Title: Cell-surface glycoproteins of human RS4;11 B-cell acute lymphoblastic leukemia cells (1 to 343 of 2402)

RS4;11 is a human B-cell acute lymphoblastic leukemia line carrying the t(4;11) KMT2A-AFF1 rearrangement. Surface glycoproteins of live cells were labelled, captured on beads and digested on-bead using the standard large-input protocol with tens of millions of cells. In this study the line served as a B-lineage comparison for myeloma and as a benchmark for a miniaturized version of the method.

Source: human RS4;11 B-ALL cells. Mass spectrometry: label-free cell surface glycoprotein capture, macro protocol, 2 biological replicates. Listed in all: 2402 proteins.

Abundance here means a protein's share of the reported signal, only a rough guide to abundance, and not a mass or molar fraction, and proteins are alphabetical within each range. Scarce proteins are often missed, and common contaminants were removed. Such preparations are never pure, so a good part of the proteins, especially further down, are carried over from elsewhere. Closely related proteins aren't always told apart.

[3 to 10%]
SLC3A2, Amino acid transporter heavy chain SLC3A2 [known location: apical cell membrane and cell membrane]

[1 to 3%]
ACTG1, Actin, cytoplasmic 2 [known location: cytoplasm and cytoskeleton]
ATP1B3, Sodium/potassium-transporting ATPase subunit beta-3 [known location: apical cell membrane and basolateral cell membrane]
ATP5F1A, ATP synthase F(1) complex subunit alpha, mitochondrial [known location: mitochondrion and cell membrane]
BSG, Basigin [known location: melanosome and cell membrane]
H4C1, Histone H4 [known location: nucleus and chromosome]
HLA-A, HLA class I histocompatibility antigen, A alpha chain [known location: cell membrane and endoplasmic reticulum]
ITGA4, Integrin alpha-4 [known location: membrane]
SLC1A5, Neutral amino acid transporter B(0) [known location: cell membrane and melanosome]
SLC7A1, High affinity cationic amino acid transporter 1 [known location: cell membrane]
TFRC, Transferrin receptor protein 1 [known location: cell membrane and melanosome]
TUBA1B, Tubulin alpha-1B chain [known location: cytoplasm and cytoskeleton]
TUBB4B, Tubulin beta-4B chain [known location: cytoplasm and cytoskeleton]

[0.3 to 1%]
ABCC1, Multidrug resistance-associated protein 1 [known location: cell membrane and basolateral cell membrane]
ABCC4, ATP-binding cassette sub-family C member 4 [known location: basolateral cell membrane and apical cell membrane]
ACTA1/ACTC1/ACTG2/…, Actin, alpha skeletal muscle [known location: cytoplasm and cytoskeleton]
ATP1A1, Sodium/potassium-transporting ATPase subunit alpha-1 [known location: cell membrane and basolateral cell membrane]
ATP5F1B, ATP synthase F(1) complex subunit beta, mitochondrial [known location: mitochondrion]
CD19, B-lymphocyte antigen CD19 [known location: cell membrane and membrane raft]
CD38, ADP-ribosyl cyclase/cyclic ADP-ribose hydrolase 1 [known location: cell surface and membrane]
CD44, CD44 antigen [known location: cell membrane and cell projection]
CD47, Leukocyte surface antigen CD47 [known location: cell membrane]
CD99, CD99 antigen [known location: membrane]
EEF1A1/EEF1A1P5, Elongation factor 1-alpha 1 [known location: cytoplasm and nucleus]
ENO1, Alpha-enolase [known location: cytoplasm and cell membrane]
GAPDH, Glyceraldehyde-3-phosphate dehydrogenase [known location: cytoplasm and cytosol]
H2AC20/H2AC18/H2AC1, Histone H2A type 2-C [known location: nucleus and chromosome]
H2BC14/H2BC15/H2BC9/…, Histone H2B type 1-M [known location: nucleus and chromosome]
H3C15, Histone H3.2 [known location: nucleus and chromosome]
HLA-B, HLA class I histocompatibility antigen, B alpha chain [known location: cell membrane and endoplasmic reticulum]
HLA-DRA, HLA class II histocompatibility antigen, DR alpha chain [known location: cell membrane and endoplasmic reticulum]
HNRNPU, Heterogeneous nuclear ribonucleoprotein U [known location: nucleus and chromosome]
HSPA8, Heat shock cognate 71 kDa protein [known location: cytoplasm and melanosome]
HSPD1, 60 kDa heat shock protein, mitochondrial [known location: mitochondrion]
INSR, Insulin receptor [known location: cell membrane and late endosome]
ITGB1, Integrin beta-1 [known location: cell membrane and cell projection]
JUP, Junction plakoglobin [known location: cell junction and adherens junction]
MCAM, Cell surface glycoprotein MUC18 [known location: membrane]
MYH9, Myosin-9 [known location: cytoplasm and cytoskeleton]
PLXNB2, Plexin-B2 [known location: cell membrane]
PRKDC, DNA-dependent protein kinase catalytic subunit [known location: nucleus and nucleolus]
PTK7, Inactive tyrosine-protein kinase 7 [known location: membrane and cell junction]
RAN, GTP-binding nuclear protein Ran [known location: nucleus and cytoplasm]
RPL10, Large ribosomal subunit protein uL16 [known location: cytoplasm]
RPL4, Large ribosomal subunit protein uL4 [known location: cytoplasm]
RPS11, Small ribosomal subunit protein uS17 [known location: cytoplasm and nucleus]
RPS2, Small ribosomal subunit protein uS5 [known location: cytoplasm and nucleus]
RPS3, Small ribosomal subunit protein uS3 [known location: cytoplasm and nucleus]
RPS9, Small ribosomal subunit protein uS4 [known location: cytoplasm and nucleus]
SLC25A6, ADP/ATP translocase 3 [known location: mitochondrion and membrane]
SLC29A1, Equilibrative nucleoside transporter 1 [known location: basolateral cell membrane and apical cell membrane]
SLC4A7, Sodium bicarbonate cotransporter 3 [known location: basolateral cell membrane and apical cell membrane]
SLC7A5, Large neutral amino acids transporter small subunit 1 [known location: apical cell membrane and cell membrane]
SPN, Leukosialin [known location: membrane and cell projection]
TOP2B, DNA topoisomerase 2-beta [known location: nucleus and nucleolus]
TUBB, Tubulin beta chain [known location: cytoplasm and cytoskeleton]
VIM, Vimentin [known location: cytoplasm and cytoskeleton]

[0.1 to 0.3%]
ADAM10, Disintegrin and metalloproteinase domain-containing protein 10 [known location: cell membrane and Golgi]
ANO6, Anoctamin-6 [known location: cell membrane]
ATP11C, Phospholipid-transporting ATPase IG [known location: cell membrane and endoplasmic reticulum]
ATP5F1C, ATP synthase F(1) complex subunit gamma, mitochondrial [known location: mitochondrion]
B2M, Beta-2-microglobulin [known location: secreted and cell surface]
CACHD1, VWFA and cache domain-containing protein 1 [known location: membrane]
CANX, Calnexin [known location: endoplasmic reticulum and mitochondrion]
CD22, B-cell receptor CD22 [known location: cell membrane]
CD48, CD48 antigen [known location: cell membrane and membrane raft]
CD59, CD59 glycoprotein [known location: cell membrane and secreted]
CDH2, Cadherin-2 [known location: cell membrane and sarcolemma]
CLTC, Clathrin heavy chain 1 [known location: cytoplasmic vesicle membrane and membrane]
CXCR4, C-X-C chemokine receptor type 4 [known location: cell membrane and cell junction]
DAG1, Dystroglycan 1 [known location: secreted and extracellular space]
DDX5, Probable ATP-dependent RNA helicase DDX5 [known location: nucleus and nucleolus]
DHX9, ATP-dependent RNA helicase A [known location: nucleus and nucleoplasm]
ENG, Endoglin [known location: cell membrane]
EPHA3, Ephrin type-A receptor 3 [known location: cell membrane and secreted]
FASN, Fatty acid synthase [known location: cytoplasm and melanosome]
FBL, rRNA 2'-O-methyltransferase fibrillarin [known location: nucleus and nucleolus]
GANAB, Neutral alpha-glucosidase AB [known location: endoplasmic reticulum and Golgi]
GLUD1/GLUD2, Glutamate dehydrogenase 1, mitochondrial [known location: mitochondrion and endoplasmic reticulum]
GYPC, Glycophorin-C [known location: cell membrane]
HCFC1, Host cell factor 1 [known location: cytoplasm and nucleus]
HLA-DPB1, HLA class II histocompatibility antigen, DP beta 1 chain [known location: cell membrane and endoplasmic reticulum]
HLA-DRB1, HLA class II histocompatibility antigen, DRB1 beta chain [known location: cell membrane and endoplasmic reticulum]
HNRNPF, Heterogeneous nuclear ribonucleoprotein F [known location: nucleus and nucleoplasm]
HNRNPH1, Heterogeneous nuclear ribonucleoprotein H [known location: nucleus and nucleoplasm]
HNRNPM, Heterogeneous nuclear ribonucleoprotein M [known location: nucleus and nucleolus]
HSP90AB1, Heat shock protein HSP 90-beta [known location: cytoplasm and melanosome]
HSP90B1, Endoplasmin [known location: endoplasmic reticulum and sarcoplasmic reticulum lumen]
HSPA5, Endoplasmic reticulum chaperone BiP [known location: endoplasmic reticulum and melanosome]
HSPA9, Stress-70 protein, mitochondrial [known location: mitochondrion and nucleus]
HYOU1, Hypoxia up-regulated protein 1 [known location: endoplasmic reticulum]
ICAM2, Intercellular adhesion molecule 2 [known location: membrane and cell projection]
IDH2, Isocitrate dehydrogenase [NADP], mitochondrial [known location: mitochondrion]
IGF1R, Insulin-like growth factor 1 receptor [known location: cell membrane]
IGSF8, Immunoglobulin superfamily member 8 [known location: cell membrane]
IL7R, Interleukin-7 receptor subunit alpha [known location: cell membrane and secreted]
ITGA5, Integrin alpha-5 [known location: cell membrane and cell junction]
LNPEP, Leucyl-cystinyl aminopeptidase [known location: cell membrane and secreted]
LRPPRC, Leucine-rich PPR motif-containing protein, mitochondrial [known location: mitochondrion and nucleus]
LRRC8C, Volume-regulated anion channel subunit LRRC8C [known location: cell membrane and endoplasmic reticulum]
LRRC8D, Volume-regulated anion channel subunit LRRC8D [known location: cell membrane and endoplasmic reticulum]
LY75, Lymphocyte antigen 75 [known location: membrane]
NECTIN2, Nectin-2 [known location: cell membrane]
NOP56, Nucleolar protein 56 [known location: nucleus and nucleolus]
NOP58, Nucleolar protein 58 [known location: nucleus and nucleolus]
NT5E, 5'-nucleotidase [known location: cell membrane]
NUMA1, Nuclear mitotic apparatus protein 1 [known location: nucleus and nucleoplasm]
NUP210, Nuclear pore membrane glycoprotein 210 [known location: nucleus and nuclear pore complex]
PARP1, Poly [ADP-ribose] polymerase 1 [known location: chromosome and nucleus]
PDGFRB, Platelet-derived growth factor receptor beta [known location: cell membrane and cytoplasmic vesicle]
PDIA3, Protein disulfide-isomerase A3 [known location: endoplasmic reticulum and melanosome]
PHB1, Prohibitin 1 [known location: mitochondrion and nucleus]
PHB2, Prohibitin-2 [known location: mitochondrion and cytoplasm]
PKM, Pyruvate kinase PKM [known location: cytoplasm and nucleus]
PLXND1, Plexin-D1 [known location: cell membrane and cell projection]
PRDX1, Peroxiredoxin-1 [known location: cytoplasm and melanosome]
PRPF8, Pre-mRNA-processing-splicing factor 8 [known location: nucleus]
PTGFRN, Prostaglandin F2 receptor negative regulator [known location: endoplasmic reticulum and Golgi]
PTPRA, Receptor-type tyrosine-protein phosphatase alpha [known location: cell membrane and cell junction]
PTPRF, Receptor-type tyrosine-protein phosphatase F [known location: membrane]
PTPRG, Receptor-type tyrosine-protein phosphatase gamma [known location: membrane]
RACK1, Small ribosomal subunit protein RACK1 [known location: cell membrane and cytoplasm]
ROBO1, Roundabout homolog 1 [known location: cell membrane and cell projection]
RPL11, Large ribosomal subunit protein uL5 [known location: nucleus and nucleolus]
RPL13, Large ribosomal subunit protein eL13 [known location: cytoplasm]
RPL17, Large ribosomal subunit protein uL22 [known location: cytoplasm]
RPL19, Large ribosomal subunit protein eL19 [known location: cytoplasm]
RPL21, Large ribosomal subunit protein eL21 [known location: cytoplasm and cytosol]
RPL23, Large ribosomal subunit protein uL14 [known location: cytoplasm]
RPL24, Large ribosomal subunit protein eL24 [known location: cytoplasm]
RPL27A, Large ribosomal subunit protein uL15 [known location: cytoplasm]
RPL28, Large ribosomal subunit protein eL28 [known location: cytoplasm]
RPL37A, Large ribosomal subunit protein eL43 [known location: cytoplasm]
RPN1, Dolichyl-diphosphooligosaccharide--protein glycosyltransferase subunit 1 [known location: endoplasmic reticulum and melanosome]
RPS14, Small ribosomal subunit protein uS11 [known location: cytoplasm and nucleus]
RPS15A, Small ribosomal subunit protein uS8 [known location: cytoplasm and nucleus]
RPS16, Small ribosomal subunit protein uS9 [known location: cytoplasm and nucleus]
RPS23, Small ribosomal subunit protein uS12 [known location: cytoplasm and cytosol]
RPS3A, Small ribosomal subunit protein eS1 [known location: cytoplasm and nucleus]
RPS6, Small ribosomal subunit protein eS6 [known location: cytoplasm and nucleus]
SLAMF1, Signaling lymphocytic activation molecule [known location: cell membrane and secreted]
SLC12A2, Solute carrier family 12 member 2 [known location: basolateral cell membrane]
SLC1A4, Neutral amino acid transporter A [known location: membrane and melanosome]
SLC25A3, Solute carrier family 25 member 3 [known location: mitochondrion]
SLC25A5, ADP/ATP translocase 2 [known location: mitochondrion and membrane]
SLC38A5, Sodium-coupled neutral amino acid transporter 5 [known location: cell membrane]
SLC39A14, Metal cation symporter ZIP14 [known location: cell membrane and apical cell membrane]
SLC43A3, Equilibrative nucleobase transporter 1 [known location: basolateral cell membrane]
SLC44A2, Choline transporter-like protein 2 [known location: cell membrane and mitochondrion]
SLC5A6, Sodium-dependent multivitamin transporter [known location: cell membrane and apical cell membrane]
SMARCA5, SWI/SNF-related matrix-associated actin-dependent regulator of chromatin subfamily A member 5 [known location: nucleus and chromosome]
TCP1, T-complex protein 1 subunit alpha [known location: cytoplasm and cytosol]
TENM3, Teneurin-3 [known location: cell membrane and cell projection]
TRIM28, Transcription intermediary factor 1-beta [known location: nucleus]
TSPAN14, Tetraspanin-14 [known location: cell membrane]
TUBB8, Tubulin beta-8 chain [known location: cytoplasm and cytoskeleton]
TUFM, Elongation factor Tu, mitochondrial [known location: mitochondrion]
UQCRC2, Cytochrome b-c1 complex subunit 2, mitochondrial [known location: mitochondrion]
VDAC2, Non-selective voltage-gated ion channel VDAC2 [known location: mitochondrion and membrane]

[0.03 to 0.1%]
ABCA1, Phospholipid-transporting ATPase ABCA1 [known location: cell membrane and endosome]
ABCE1, ATP-binding cassette sub-family E member 1 [known location: cytoplasm and mitochondrion]
ALCAM, CD166 antigen [known location: cell membrane and cell projection]
ARF1/ARF3, ADP-ribosylation factor 1 [known location: Golgi and synapse]
ATAD3A, ATPase family AAA domain-containing protein 3A [known location: mitochondrion]
ATP1A3, Sodium/potassium-transporting ATPase subunit alpha-3 [known location: cell membrane]
ATP2A2, Sarcoplasmic/endoplasmic reticulum calcium ATPase 2 [known location: endoplasmic reticulum and sarcoplasmic reticulum membrane]
ATP5MG, ATP synthase F(0) complex subunit g, mitochondrial [known location: mitochondrion]
BAZ1B, Tyrosine-protein kinase BAZ1B [known location: nucleus]
CAD, Multifunctional protein CAD [known location: cytoplasm and nucleus]
CADM4, Cell adhesion molecule 4 [known location: membrane]
CALR, Calreticulin [known location: endoplasmic reticulum and cytoplasm]
CAND1, Cullin-associated NEDD8-dissociated protein 1 [known location: cytoplasm and nucleus]
CCT3, T-complex protein 1 subunit gamma [known location: cytoplasm]
CCT4, T-complex protein 1 subunit delta [known location: cytoplasm and melanosome]
CD53, Leukocyte surface antigen CD53 [known location: cell membrane and cell junction]
CD74, HLA class II histocompatibility antigen gamma chain [known location: cell membrane and endoplasmic reticulum]
CDK1, Cyclin-dependent kinase 1 [known location: nucleus and cytoplasm]
CFL1, Cofilin-1 [known location: nucleus and cytoplasm]
CHD4, Chromodomain-helicase-DNA-binding protein 4 [known location: nucleus and cytoplasm]
CKAP4, Cytoskeleton-associated protein 4 [known location: endoplasmic reticulum and cell membrane]
CNNM3, Metal transporter CNNM3 [known location: cell membrane]
CNNM4, Metal transporter CNNM4 [known location: cell membrane]
COPB1, Coatomer subunit beta [known location: cytoplasm and Golgi]
COX4I1, Cytochrome c oxidase subunit 4 isoform 1, mitochondrial [known location: mitochondrion]
COX5A, Cytochrome c oxidase subunit 5A, mitochondrial [known location: mitochondrion]
CPM, Carboxypeptidase M [known location: cell membrane]
CTNNB1, Catenin beta-1 [known location: cytoplasm and nucleus]
CYC1, Cytochrome c1, heme protein, mitochondrial [known location: mitochondrion]
DDX17, Probable ATP-dependent RNA helicase DDX17 [known location: nucleus and nucleolus]
DDX21, Nucleolar RNA helicase 2 [known location: nucleus and nucleolus]
DDX39A, ATP-dependent RNA helicase DDX39A [known location: nucleus and cytoplasm]
DHX15, ATP-dependent RNA helicase DHX15 [known location: nucleus and nucleolus]
DKC1, H/ACA ribonucleoprotein complex subunit DKC1 [known location: nucleus and nucleolus]
DLAT, Dihydrolipoyllysine-residue acetyltransferase component of pyruvate dehydrogenase complex, mitochondrial [known location: mitochondrion]
DYNC1H1, Cytoplasmic dynein 1 heavy chain 1 [known location: cytoplasm and cytoskeleton]
EEF2, Elongation factor 2 [known location: cytoplasm and nucleus]
EFNB2, Ephrin-B2 [known location: cell membrane and cell junction]
EFTUD2, 116 kDa U5 small nuclear ribonucleoprotein component [known location: nucleus]
EIF3L, Eukaryotic translation initiation factor 3 subunit L [known location: cytoplasm]
EIF4A1, Eukaryotic initiation factor 4A-I [known location: cytoplasm and perinuclear region]
ELAVL1, ELAV-like protein 1 [known location: cytoplasm and nucleus]
ELFN2, Protein phosphatase 1 regulatory subunit 29 [known location: membrane]
EMB, Embigin [known location: cell membrane and synapse]
EPHB4, Ephrin type-B receptor 4 [known location: cell membrane]
EPRS1, Bifunctional glutamate/proline--tRNA ligase [known location: cytoplasm and cytosol]
F11R, Junctional adhesion molecule A [known location: cell junction and tight junction]
FARSA, Phenylalanine--tRNA ligase alpha subunit [known location: cytoplasm]
FAT1, Protocadherin Fat 1 [known location: cell membrane and nucleus]
FZD2, Frizzled-2 [known location: membrane and cell membrane]
GLG1, Golgi apparatus protein 1 [known location: Golgi and cytoplasm]
GNAI2, Guanine nucleotide-binding protein G(i) subunit alpha-2 [known location: cytoplasm and cytoskeleton]
H1-2, Histone H1.2 [known location: nucleus and chromosome]
HADHA, Trifunctional enzyme subunit alpha, mitochondrial [known location: mitochondrion]
HADHB, Trifunctional enzyme subunit beta, mitochondrial [known location: mitochondrion and endoplasmic reticulum]
HLA-C, HLA class I histocompatibility antigen, C alpha chain [known location: cell membrane and endoplasmic reticulum]
HLA-DPA1, HLA class II histocompatibility antigen, DP alpha 1 chain [known location: cell membrane and endoplasmic reticulum]
HNRNPA1/HNRNPA1L2, Heterogeneous nuclear ribonucleoprotein A1 [known location: nucleus and cytoplasm]
HNRNPA2B1, Heterogeneous nuclear ribonucleoproteins A2/B1 [known location: nucleus and nucleoplasm]
HNRNPA3, Heterogeneous nuclear ribonucleoprotein A3 [known location: nucleus]
HNRNPC, Heterogeneous nuclear ribonucleoproteins C1/C2 [known location: nucleus]
HNRNPD, Heterogeneous nuclear ribonucleoprotein D0 [known location: nucleus and cytoplasm]
HNRNPK, Heterogeneous nuclear ribonucleoprotein K [known location: cytoplasm and nucleus]
HNRNPL, Heterogeneous nuclear ribonucleoprotein L [known location: nucleus and nucleoplasm]
HSP90AA1, Heat shock protein HSP 90-alpha [known location: nucleus and cytoplasm]
HSPB1, Heat shock protein beta-1 [known location: cytoplasm and nucleus]
IARS1, Isoleucine--tRNA ligase, cytoplasmic [known location: cytoplasm and cytosol]
ICAM3, Intercellular adhesion molecule 3 [known location: membrane]
IGF2R, Cation-independent mannose-6-phosphate receptor [known location: Golgi and endosome membrane]
ILF2, Interleukin enhancer-binding factor 2 [known location: nucleus and nucleolus]
ITGB7, Integrin beta-7 [known location: cell membrane]
KPNB1, Importin subunit beta-1 [known location: cytoplasm and nucleus]
LAIR1, Leukocyte-associated immunoglobulin-like receptor 1 [known location: cell membrane]
LAMP1, Lysosome-associated membrane glycoprotein 1 [known location: lysosome and endosome membrane]
LBR, Delta(14)-sterol reductase LBR [known location: nucleus and endoplasmic reticulum]
LGALS9, Galectin-9 [known location: cytoplasm and nucleus]
LMNB1, Lamin-B1 [known location: nucleus]
LRP6, Low-density lipoprotein receptor-related protein 6 [known location: cell membrane and endoplasmic reticulum]
LRRC8A, Volume-regulated anion channel subunit LRRC8A [known location: cell membrane and lysosome]
MACROH2A1, Core histone macro-H2A.1 [known location: nucleus and chromosome]
MATR3, Matrin-3 [known location: nucleus]
MCM7, DNA replication licensing factor MCM7 [known location: nucleus and chromosome]
MELTF, Melanotransferrin [known location: cell membrane]
MKI67, Proliferation marker protein Ki-67 [known location: chromosome and nucleus]
MMP14, Matrix metalloproteinase-14 [known location: cell membrane and melanosome]
MT-CO2, Cytochrome c oxidase subunit 2 [known location: mitochondrion]
NAT10, RNA cytidine acetyltransferase [known location: nucleus and nucleolus]
NCAM1, Neural cell adhesion molecule 1 [known location: cell membrane and secreted]
NCL, Nucleolin [known location: nucleus and nucleolus]
NCSTN, Nicastrin [known location: membrane and cytoplasmic vesicle membrane]
NDUFA9, NADH dehydrogenase [ubiquinone] 1 alpha subcomplex subunit 9, mitochondrial [known location: mitochondrion]
NDUFS1, NADH-ubiquinone oxidoreductase 75 kDa subunit, mitochondrial [known location: mitochondrion]
NECTIN1, Nectin-1 [known location: cell membrane and cell junction]
NEO1, Neogenin [known location: cell membrane]
NNT, NAD(P) transhydrogenase, mitochondrial [known location: mitochondrion]
NPM1, Nucleophosmin [known location: nucleus and nucleolus]
NPTN, Neuroplastin [known location: cell membrane and postsynaptic density]
NUCB1, Nucleobindin-1 [known location: Golgi and cytoplasm]
NUP205, Nuclear pore complex protein Nup205 [known location: nucleus and nuclear pore complex]
NUP93, Nuclear pore complex protein Nup93 [known location: nucleus and nuclear pore complex]
P4HB, Protein disulfide-isomerase [known location: endoplasmic reticulum and melanosome]
PABPC1/PABPC3, Polyadenylate-binding protein 1 [known location: cytoplasm and stress granule]
PANX1, Pannexin-1 [known location: cell membrane and endoplasmic reticulum]
PCBP1, Poly(rC)-binding protein 1 [known location: nucleus and cytoplasm]
PCNA, Proliferating cell nuclear antigen [known location: nucleus]
PDIA6, Protein disulfide-isomerase A6 [known location: endoplasmic reticulum and cell membrane]
PECAM1, Platelet endothelial cell adhesion molecule [known location: cell membrane and membrane raft]
PFKL, ATP-dependent 6-phosphofructokinase, liver type [known location: cytoplasm]
PGAM5, Serine/threonine-protein phosphatase PGAM5, mitochondrial [known location: mitochondrion]
PHGDH, D-3-phosphoglycerate dehydrogenase
PIEZO1, Piezo-type mechanosensitive ion channel component 1 [known location: endoplasmic reticulum and cell membrane]
PLXNA1, Plexin-A1 [known location: cell membrane]
PLXNB1, Plexin-B1 [known location: cell membrane and secreted]
PPIA, Peptidyl-prolyl cis-trans isomerase A [known location: cytoplasm and secreted]
PPP1CA, Serine/threonine-protein phosphatase PP1-alpha catalytic subunit [known location: cytoplasm and nucleus]
RANBP2, E3 SUMO-protein ligase RanBP2 [known location: nucleus and nuclear pore complex]
RBM39, RNA-binding protein 39 [known location: nucleus]
RPL10A, Large ribosomal subunit protein uL1 [known location: cytoplasm]
RPL13A, Large ribosomal subunit protein uL13 [known location: cytoplasm]
RPL14, Large ribosomal subunit protein eL14 [known location: cytoplasm]
RPL15, Large ribosomal subunit protein eL15 [known location: cytoplasm]
RPL18, Large ribosomal subunit protein eL18 [known location: cytoplasm and cytosol]
RPL18A, Large ribosomal subunit protein eL20 [known location: cytoplasm]
RPL26, Large ribosomal subunit protein uL24 [known location: cytoplasm]
RPL3, Large ribosomal subunit protein uL3 [known location: nucleus and nucleolus]
RPL32, Large ribosomal subunit protein eL32 [known location: cytoplasm]
RPL38, Large ribosomal subunit protein eL38 [known location: cytoplasm]
RPL5, Large ribosomal subunit protein uL18 [known location: cytoplasm and nucleus]
RPL7, Large ribosomal subunit protein uL30 [known location: cytoplasm]
RPL7A, Large ribosomal subunit protein eL8 [known location: cytoplasm]
RPL9, Large ribosomal subunit protein uL6 [known location: cytoplasm]
RPLP0/RPLP0P6, Large ribosomal subunit protein uL10 [known location: nucleus and cytoplasm]
RPLP2, Large ribosomal subunit protein P2
RPN2, Dolichyl-diphosphooligosaccharide--protein glycosyltransferase subunit 2 [known location: endoplasmic reticulum]
RPS12, Small ribosomal subunit protein eS12 [known location: cytoplasm and nucleus]
RPS20, Small ribosomal subunit protein uS10 [known location: cytoplasm]
RPS24, Small ribosomal subunit protein eS24 [known location: cytoplasm and nucleus]
RPS26/RPS26P11, Small ribosomal subunit protein eS26 [known location: cytoplasm and cytosol]
RPS27, Small ribosomal subunit protein eS27 [known location: cytoplasm and nucleus]
RPS27A/UBB/UBC, Ubiquitin-ribosomal protein eS31 fusion protein [known location: cytoplasm and nucleus]
RPS8, Small ribosomal subunit protein eS8 [known location: cytoplasm and membrane]
SCARB1, Scavenger receptor class B member 1 [known location: cell membrane and membrane]
SEMA4D, Semaphorin-4D [known location: cell membrane]
SERINC5, Serine incorporator 5 [known location: cell membrane and cytoplasm]
SERPINH1, Serpin H1 [known location: endoplasmic reticulum]
SF3B1, Splicing factor 3B subunit 1 [known location: nucleus]
SFPQ, Splicing factor, proline- and glutamine-rich [known location: nucleus and cytoplasm]
SHMT2, Serine hydroxymethyltransferase, mitochondrial [known location: mitochondrion and cytoplasm]
SLC12A7, Solute carrier family 12 member 7 [known location: cell membrane]
SLC16A1, Monocarboxylate transporter 1 [known location: cell membrane and basolateral cell membrane]
SLC19A1, Reduced folate transporter [known location: cell membrane and apical cell membrane]
SLC20A2, Sodium-dependent phosphate transporter 2 [known location: cell membrane and apical cell membrane]
SLC25A1, Tricarboxylate transport protein, mitochondrial [known location: mitochondrion]
SLC25A11, Mitochondrial 2-oxoglutarate/malate carrier protein [known location: mitochondrion]
SLC2A1, Solute carrier family 2, facilitated glucose transporter member 1 [known location: cell membrane and melanosome]
SLC2A5, Solute carrier family 2, facilitated glucose transporter member 5 [known location: apical cell membrane and cell membrane]
SLC30A1, Proton-coupled zinc antiporter SLC30A1 [known location: cell membrane and basolateral cell membrane]
SLC31A1, High affinity copper uptake protein 1 [known location: cell membrane and early endosome membrane]
SLC38A1, Sodium-coupled neutral amino acid symporter 1 [known location: cell membrane]
SLC38A2, Sodium-coupled neutral amino acid symporter 2 [known location: cell membrane]
SLC39A10, Zinc transporter ZIP10 [known location: cell membrane and apical cell membrane]
SLC44A1, Choline transporter-like protein 1 [known location: cell membrane and mitochondrion]
SLC4A2, Anion exchange protein 2 [known location: apical cell membrane and basolateral cell membrane]
SLC5A3, Sodium/myo-inositol cotransporter [known location: apical cell membrane and basolateral cell membrane]
SLC7A6, Y+L amino acid transporter 2 [known location: cell membrane]
SLC9A1, Sodium/hydrogen exchanger 1 [known location: cell membrane and basolateral cell membrane]
SMAGP, Small cell adhesion glycoprotein [known location: cell membrane and cytoplasmic vesicle membrane]
SNRNP200, U5 small nuclear ribonucleoprotein 200 kDa helicase [known location: nucleus]
SNRPD3, Small nuclear ribonucleoprotein Sm D3 [known location: cytoplasm and cytosol]
SPTAN1, Spectrin alpha chain, non-erythrocytic 1 [known location: cytoplasm and cytoskeleton]
SPTBN1, Spectrin beta chain, non-erythrocytic 1 [known location: cytoplasm and cytoskeleton]
STT3B, Dolichyl-diphosphooligosaccharide--protein glycosyltransferase subunit STT3B [known location: endoplasmic reticulum]
TMEM30A, Cell cycle control protein 50A [known location: membrane and cell membrane]
TMEM94, Transmembrane protein 94 [known location: endoplasmic reticulum]
TNFRSF8, Tumor necrosis factor receptor superfamily member 8 [known location: cell membrane and cytoplasm]
TOP2A, DNA topoisomerase 2-alpha [known location: cytoplasm and nucleus]
TRAP1, Heat shock protein 75 kDa, mitochondrial [known location: mitochondrion]
TUBA1C, Tubulin alpha-1C chain [known location: cytoplasm and cytoskeleton]
USP34, Ubiquitin carboxyl-terminal hydrolase 34
VDAC3, Non-selective voltage-gated ion channel VDAC3 [known location: mitochondrion and membrane]
XPO1, Exportin-1 [known location: cytoplasm and nucleus]
XRCC5, X-ray repair cross-complementing protein 5 [known location: nucleus and nucleolus]
XRCC6, X-ray repair cross-complementing protein 6 [known location: nucleus and chromosome]
YWHAQ, 14-3-3 protein theta [known location: cytoplasm]

The SLC3A2 heavy chain leads the list, and nutrient transporters including its partner SLC7A5, SLC7A1, SLC1A5 and the transferrin receptor are also prominent, fitting a fast-growing leukemia line. B-lineage and leukocyte markers such as CD19, CD38, leukosialin (SPN), CD99 and integrin alpha-4 are detected. Tubulins, histones, ribosomal proteins and DNA-PK show that abundant intracellular proteins also carry over into the capture.